# sec-5 (Exocyst complex component 2) in Caenorhabditis elegans

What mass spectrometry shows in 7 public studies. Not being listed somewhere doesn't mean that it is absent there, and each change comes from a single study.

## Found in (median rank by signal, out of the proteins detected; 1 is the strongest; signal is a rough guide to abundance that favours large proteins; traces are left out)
young adult [rank 2600 of 5200 (2 studies, 2600 to 2700)]
L4 larva [rank 3100 of 6000 (1 study)]
whole organism [rank 3100 of 5300 (1 study)]
whole animal [rank 3500 of 5500 (2 studies, 2800 to 4100)]

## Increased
added Sip1 vs no added chaperone — insoluble fraction of lysate from non-synchronized hsp-17 deletion Caenorhabditis elegans heated at 37 °C — 1.7-fold (n=4)

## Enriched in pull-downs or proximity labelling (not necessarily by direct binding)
Sip1 pull-down vs pre-immune serum control, at 20 °C — antiserum co-immunoprecipitations from lysate of mixed-stage Caenorhabditis elegans worms — 7.5-fold (n=3)
Hsp16.2 pull-down vs pre-immune serum control, at 20 °C — antiserum co-immunoprecipitations from lysate of mixed-stage Caenorhabditis elegans worms — 8.7-fold (n=3)